## PP2C, GM14138p, Drosophila melanogaster [Q9VR62]

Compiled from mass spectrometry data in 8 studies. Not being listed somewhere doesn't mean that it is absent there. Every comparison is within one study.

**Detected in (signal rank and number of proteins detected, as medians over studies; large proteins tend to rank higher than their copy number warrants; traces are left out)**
* S2R+ cells: rank 2100 of 4200 (1 study)
* head: rank 2500 of 5300 (3 studies, 1700 to 2600)
* testis: rank 2700 of 5700 (1 study)
* prepupa: rank 3500 of 6900 (1 study)
* larva: rank 3100 of 5100 (2 studies, 2900 to 3300)

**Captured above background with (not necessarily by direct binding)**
* streptavidin pull-downs of biotinylated proteins from flies with pan-neuronal expression of TurboID-Rab2 | active TurboID-Rab2 Q65L vs inactive TurboID-Rab2 S20N | 27x (n=4)